# UBR2, E3 ubiquitin-protein ligase UBR2 in Homo sapiens (entries 1 to 200 of 401)

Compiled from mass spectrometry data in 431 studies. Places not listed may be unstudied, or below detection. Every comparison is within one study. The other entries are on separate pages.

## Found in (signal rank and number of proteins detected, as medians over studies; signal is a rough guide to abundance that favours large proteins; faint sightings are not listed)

soleus muscle: rank 290 of 5800 (1 study)
placenta barrier model: rank 690 of 7000 (1 study)
LM2 cells: rank 1000 of 7400 (1 study)
JJN-3 cells: rank 1200 of 8400 (1 study)
OVCAR-8 cells: rank 1300 of 6600 (1 study)
cultured breast cell line: rank 1400 of 6900 (1 study)
MDA-MB-231-LM2 cells: rank 1300 of 5600 (1 study)
D283 Med cells: rank 1900 of 9600 (1 study)
NCI-H929 cells: rank 1800 of 8500 (1 study)
OCI-Ly1 cells: rank 1800 of 7900 (1 study)
HCCLM3 cells: rank 1600 of 5800 (1 study)
TEX cells: rank 1700 of 6800 (1 study)
THP-1 macrophages (Homo sapiens with Vaccinia virus): rank 1700 of 7200 (1 study)
1321N1 cells: rank 2200 of 11000 (1 study)
fibroblasts (Homo sapiens with Murine respirovirus): rank 1800 of 7300 (1 study)
SK-BR-3 cells: rank 1500 of 4400 (2 studies, 1400 to 1600)
MEL202 R625G-DEG cells: rank 2000 of 7900 (1 study)
HCT-15 cells: rank 1700 of 5400 (1 study)
A549 cells (Homo sapiens with Simian adenovirus Y25 with Severe acute respiratory syndrome coronavirus 2): rank 1900 of 6400 (1 study)
kidney tubular epithelial cells: rank 2300 of 9200 (1 study)
K029A cells: rank 2000 of 6600 (1 study)
colon goblet cells: rank 2000 of 6800 (1 study)
mammary xenograft tumor (Homo sapiens with Mus musculus): rank 2300 of 8100 (1 study)
MRC-5 cells (Homo sapiens with Simian adenovirus Y25 with Severe acute respiratory syndrome coronavirus 2): rank 1900 of 5900 (1 study)
A549-hACE2 cells (Homo sapiens with Severe acute respiratory syndrome coronavirus 2): rank 2100 of 6700 (1 study)
LS180 cells: rank 2800 of 11000 (1 study)
SW1990 cells: rank 2200 of 7000 (1 study)
fibroblasts (Homo sapiens with human cytomegalovirus): rank 2200 of 6600 (1 study)
HFFF2 cells (Homo sapiens with Human betaherpesvirus 5): rank 2200 of 6800 (1 study)
SNU-C5 cells (Homo sapiens with Escherichia coli): rank 2600 of 9100 (1 study)
T2 cells: rank 1900 of 4700 (1 study)
TIG-3 cells: rank 2200 of 6700 (1 study)
urothelial cells: rank 2400 of 7500 (1 study)
blood platelets: rank 1800 of 4100 (1 study)
A549-hACE2 cells: rank 2300 of 6700 (1 study)
mesangial cells: rank 2300 of 6800 (1 study)
skeletal muscle fibers: rank 1600 of 3200 (1 study)
HFFF-TERT fibroblasts (Homo sapiens with Human betaherpesvirus 5): rank 2300 of 7000 (2 studies, 1500 to 3100)
SCaBER cells: rank 2000 of 5400 (1 study)
urothelial cells (Homo sapiens with BK polyomavirus): rank 2400 of 7500 (1 study)
HFFF-TERT fibroblasts (Homo sapiens with human cytomegalovirus): rank 2400 of 7300 (1 study)
NCI-H1568 cells: rank 2400 of 7200 (1 study)
ARPE-19 cells: rank 2600 of 8300 (1 study)
SK-MEL-28 cells: rank 3000 of 11000 (1 study)
LM3 cells: rank 2100 of 5300 (1 study)
SNU-C5 cells: rank 2600 of 8000 (1 study)
cultured cancer cells: rank 2700 of 8300 (1 study)
RC-K8 cells: rank 2600 of 7800 (1 study)
OPM-2 cells: rank 2700 of 8100 (1 study)
MRC-5 cells: rank 2300 of 5900 (1 study)
MCF7 and T47D cells: rank 2600 of 7400 (1 study)
T47D cells: rank 2400 of 6200 (2 studies, 1600 to 3200)
colorectal cancer organoids: rank 2400 of 6200 (1 study)
HaCaT cells (Homo sapiens with Human alphaherpesvirus 1): rank 2400 of 5800 (1 study)
giant cell tumor of bone cells: rank 2600 of 7000 (1 study)
low-grade serous ovarian cancer cells: rank 1800 of 3400 (1 study)
LP-1 cells: rank 2800 of 8100 (1 study)
renal proximal tubular epithelial cells: rank 2700 of 7500 (1 study)
BT-20 cells: rank 2800 of 8100 (1 study)
RKO cells: rank 2600 of 7000 (5 studies, 1100 to 4600)
MDA-MB-468 cells: rank 2600 of 6700 (3 studies, 1500 to 3500)
renal proximal tubular epithelial cells (Homo sapiens with BK polyomavirus): rank 2800 of 7500 (1 study)
MDA-MB-231 cells: rank 2500 of 5900 (18 studies, middle half 1900 to 2800)
hippocampus: rank 2300 of 5300 (1 study)
intestine: rank 1600 of 2600 (1 study)
A673 cells: rank 2600 of 6300 (1 study)
HPAC cells: rank 2500 of 6100 (1 study)
U2OS cells: rank 2800 of 7400 (9 studies, middle half 2200 to 4100)
A549-ACE2 cells (Homo sapiens with Severe acute respiratory syndrome coronavirus 2): rank 2600 of 6300 (1 study)
CA1 region of hippocampus: rank 2400 of 5300 (1 study)
T-ALL cells: rank 2900 of 7500 (1 study)
HaCaT cells: rank 3000 of 8400 (3 studies, 2300 to 4400)
DLD-1 cells: rank 3100 of 8900 (3 studies, 2000 to 4900)
glioblastoma cells: rank 3100 of 8700 (2 studies, 3000 to 3200)
melanoma cells: rank 2900 of 7400 (1 study)
GP2d cells: rank 2600 of 6200 (1 study)
iPSC-derived neural cells: rank 3100 of 8300 (1 study)
HFFF-TERT fibroblasts: rank 2800 of 6900 (2 studies, 2600 to 3100)
UPMM3 cells: rank 1900 of 3200 (1 study)
fibroblasts: rank 2900 of 7000 (2 studies, 1900 to 3900)
A549-ACE2 cells: rank 2700 of 6300 (1 study)
monocyte-derived macrophages: rank 2700 of 6200 (2 studies, 1700 to 3800)
HFFF2 cells: rank 2800 of 6700 (1 study)
HFFF-TERT fibroblasts (Homo sapiens with Vaccinia virus): rank 2900 of 6900 (2 studies, 2500 to 3200)
MCF7-TR cells: rank 1900 of 3100 (1 study)
MM.1S cells: rank 3100 of 7600 (2 studies, 1700 to 4400)
ovarian clear cell carcinoma cells: rank 2800 of 6100 (1 study)
MCF-7 cells: rank 3000 of 6900 (15 studies, middle half 2600 to 3500)
SUM159PT cells: rank 2900 of 6400 (3 studies, 1300 to 4000)
colon organoids: rank 3100 of 7500 (1 study)
mesenchymal stem cells: rank 3000 of 6900 (2 studies, 1500 to 4600)
Ramos cells: rank 3000 of 6700 (2 studies, 2900 to 3100)
hTERT RPE-1 cells: rank 3200 of 7800 (2 studies, 1500 to 5000)
pleura: rank 2700 of 5500 (1 study)
GSC456 glioblastoma stem cells: rank 3100 of 7000 (1 study)
HT-1080 cells: rank 3400 of 8200 (3 studies, 3100 to 3600)
lymphoma cell lines: rank 3600 of 9100 (1 study)
MOLM-13 cells: rank 2900 of 5800 (3 studies, 1500 to 4000)
2-cell embryo: rank 2900 of 6100 (1 study)
liver: rank 2900 of 6000 (4 studies, 890 to 3100)
osteoblasts: rank 3200 of 7100 (1 study)
trophectoderm-like cells: rank 3500 of 8600 (1 study)
bone marrow mesenchymal stem cells: rank 3200 of 7100 (1 study)
cancer-associated fibroblasts: rank 3100 of 6700 (2 studies, 2600 to 3600)
HCT116 cells: rank 3100 of 6700 (19 studies, middle half 2200 to 3500)
embryonic stem cells: rank 3500 of 8100 (4 studies, 1700 to 4700)
SEM cells: rank 3500 of 8100 (1 study)
Caco-2 cells: rank 3200 of 6800 (3 studies, 1900 to 3500)
osteosarcoma cells: rank 3300 of 7100 (1 study)
LS174T cells: rank 3000 of 6000 (1 study)
SCC13 cells: rank 2600 of 4400 (1 study)
pancreatic stellate cells: rank 2600 of 4200 (1 study)
A549 cells (Homo sapiens with Influenza B virus): rank 2900 of 5300 (1 study)
iPSC-derived microglia: rank 3200 of 6700 (2 studies, 2800 to 3700)
SW1463 cells: rank 3700 of 8600 (1 study)
OECM-1 cells: rank 3200 of 6700 (1 study)
cancer cell lines: rank 3300 of 6900 (2 studies, 2900 to 3800)
T-REx-293 cells: rank 3800 of 8900 (1 study)
AML cells: rank 3100 of 6200 (2 studies, 1600 to 4600)
macrophages: rank 2500 of 3900 (1 study)
dermal microvascular endothelial cells: rank 3200 of 6500 (1 study)
GAMG cells: rank 3300 of 7000 (2 studies, 3200 to 3500)
A549 cells (Homo sapiens with Influenza A virus): rank 3700 of 8600 (3 studies, 2700 to 5600)
transplanted colon organoids: rank 2800 of 4700 (1 study)
blood neutrophils: rank 2800 of 5000 (1 study)
Panc 10.05 cells: rank 3000 of 5500 (1 study)
Jurkat cells: rank 3500 of 7500 (8 studies, middle half 3100 to 4300)
HMC3 cells: rank 3700 of 8200 (1 study)
HT-29 cells: rank 3700 of 8300 (4 studies, 1800 to 4800)
K562 cells: rank 3200 of 6200 (17 studies, middle half 1900 to 3800)
peripheral blood mononuclear cells: rank 3200 of 5900 (3 studies, 2900 to 3500)
foreskin fibroblasts: rank 3500 of 7200 (1 study)
THP-1 macrophages: rank 3100 of 5500 (3 studies, 1600 to 3800)
MIA PaCa-2 cells: rank 3200 of 6100 (7 studies, 1400 to 4100)
cervical squamous cell carcinoma cells: rank 3300 of 6300 (1 study)
DAOY cells: rank 3200 of 5900 (2 studies, 2400 to 4100)
BT-549 cells: rank 3500 of 7000 (1 study)
SKOV3-IP1 cells: rank 3300 of 6300 (1 study)
liver sinusoidal endothelial cells: rank 3500 of 6800 (1 study)
Flp-In 293 cells: rank 3700 of 7700 (1 study)
MCF10A cells: rank 3600 of 7300 (4 studies, 1400 to 5200)
Calu-3 cells (Homo sapiens with Severe acute respiratory syndrome coronavirus 2): rank 3600 of 7400 (3 studies, 2000 to 4400)
Huh7 cells (Homo sapiens with MERS coronavirus): rank 3500 of 6900 (1 study)
pluripotent stem cells: rank 3200 of 5600 (1 study)
embryoid bodies: rank 3600 of 7200 (1 study)
umbilical vein endothelial cells: rank 3500 of 6500 (1 study)
MOLT-4 cells: rank 3000 of 5000 (1 study)
OKF6/TERT1 cells: rank 2800 of 4100 (1 study)
Kasumi-1 cells: rank 2800 of 4200 (1 study)
PC-3 cells: rank 3700 of 7500 (5 studies, 2000 to 4200)
induced pluripotent stem cells: rank 3800 of 7800 (11 studies, middle half 2900 to 4100)
H1299 cells: rank 3700 of 7500 (2 studies, 3700 to 3800)
Caco-2 cells (Homo sapiens with Severe acute respiratory syndrome coronavirus 2): rank 3400 of 6300 (2 studies)
SKM-1 cells: rank 3400 of 6000 (1 study)
NCI-H2030 cells: rank 3400 of 6200 (1 study)
sperm: rank 3600 of 6800 (2 studies, 1900 to 5300)
pancreatic cancer cells: rank 3700 of 7000 (2 studies, 3300 to 4000)
H460 cells: rank 3500 of 6500 (1 study)
PSN1 cells: rank 4100 of 8900 (1 study)
KG-1 cells: rank 3400 of 6000 (1 study)
HepG2 cells: rank 3900 of 7700 (13 studies, middle half 3100 to 4400)
SU.86.86 cells: rank 3900 of 7900 (1 study)
MFM223 and MDA-MB-231 cells: rank 3700 of 6900 (1 study)
SNU-423 cells: rank 3600 of 6600 (1 study)
22Rv1 cells: rank 3800 of 7300 (1 study)
MM6 cells: rank 3400 of 5900 (1 study)
KM12C cells: rank 3700 of 6800 (1 study)
EOL-1 cells: rank 3400 of 5900 (1 study)
A431 cells: rank 4000 of 8000 (2 studies, 3400 to 4600)
RPMI-8226 cells: rank 3500 of 6200 (2 studies, 3100 to 3900)
Huh7 cells: rank 3800 of 7400 (6 studies, 3100 to 6000)
MEG-01 cells: rank 3800 of 7300 (2 studies, 2900 to 4700)
NCI-H292 cells: rank 3500 of 6000 (1 study)
esophagus: rank 3500 of 6000 (1 study)
naive pluripotent stem cells: rank 2900 of 4300 (1 study)
lentoid bodies: rank 4200 of 8700 (1 study)
Hep3B2.1-7 cells: rank 3700 of 6600 (1 study)
OCI-AML2 cells: rank 3300 of 5200 (2 studies, 3100 to 3500)
Ewing sarcoma cells: rank 3900 of 7300 (1 study)
gastric cancer cell lines: rank 3900 of 7500 (1 study)
HEK293T cells: rank 3900 of 7200 (19 studies, middle half 2900 to 4300)
SW480 cells: rank 4000 of 7900 (5 studies, 2700 to 5400)
keratinocytes: rank 3200 of 4900 (1 study)
Hs 578T cells: rank 3400 of 5600 (2 studies, 3400 to 3500)
lung: rank 4500 of 9800 (2 studies, 4000 to 5100)
KM12SM cells: rank 3700 of 6700 (1 study)
HEK293 Flp-In cells: rank 4200 of 8400 (1 study)
BT-474 cells: rank 3600 of 6100 (3 studies, 960 to 4000)
OCI-AML3 cells: rank 3600 of 6000 (1 study)
fibroblasts (Homo sapiens with Human betaherpesvirus 5): rank 3800 of 6900 (1 study)
A375 cells: rank 3600 of 6200 (7 studies, 2200 to 5700)
Ishikawa cells: rank 3800 of 6800 (1 study)
U-937 cells: rank 3700 of 6400 (3 studies, 2200 to 3900)
PANC-1 cells: rank 3900 of 7200 (4 studies, 2600 to 4900)
VCaP cells: rank 3900 of 7100 (1 study)
HEK293 cells: rank 3900 of 7200 (19 studies, middle half 2800 to 4600)
HAP1 cells: rank 4000 of 7600 (5 studies, 2200 to 5900)
iPSC-derived cardiomyocytes: rank 4300 of 8600 (2 studies, 2600 to 6000)
293T cells: rank 4000 of 7600 (1 study)
KYSE-270 cells: rank 4200 of 8300 (1 study)